Title: Oxylipins in adipose tissue of two-week-old normoxic lambs

Adipose tissue was collected from two-week-old lambs born and raised near sea level, the normoxic controls for a sheep model of chronic gestational hypoxia. A targeted LC-MS/MS panel measured oxylipins, which are signalling lipids formed by enzymatic or free-radical oxidation of polyunsaturated fatty acids.

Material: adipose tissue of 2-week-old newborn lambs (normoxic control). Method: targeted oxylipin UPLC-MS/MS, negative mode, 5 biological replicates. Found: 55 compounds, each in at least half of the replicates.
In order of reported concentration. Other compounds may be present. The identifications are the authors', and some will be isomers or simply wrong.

12-HETE
14-HDoHE
9,10-Epoxystearic acid
13-HODE
12-HEPE
13-KODE
17-HDoHE
9-HODE
9-KODE
13-HOTrE
15-HEPE
15,16-DiHODE
9,12,13-TriHOME
PGE2
6-keto-PGF1a
17,18-DiHETE
15-HETE
12(13)-Ep-9-KODE
5-HETE
9,10-DiHOME
5-HEPE
PGF2a
15-KETE
PGD2
9-HOTrE
PGE2-G
9(10)-EpODE
11-HETE
9,10-DiHODE
12,13-DiHODE
12,13-DiHOME
9(10)-EpOME
PGE3
12(13)-EpOME
TXB2
8-HETE
19(20)-EpDPE
15(16)-EpODE
19,20-DiHDPA
14,15-DiHETE
9-HETE
PGD2-EA
PGE1
15-keto-PGE2
5,6-DiHETrE
15-deoxy-PGJ2
14(15)-EpETrE
14,15-DiHETrE
5-KETE
11(12)-EpETE
PGE2-EA
11,12-DiHETrE
PGF2a-G
LTB4
15-HETE-EA

12-lipoxygenase products (12-HETE, 14-HDoHE, 12-HEPE) rank highest. Linoleate-derived hydroxy and keto species (13-HODE, 9-HODE, 13-KODE, 9-KODE) are also prominent.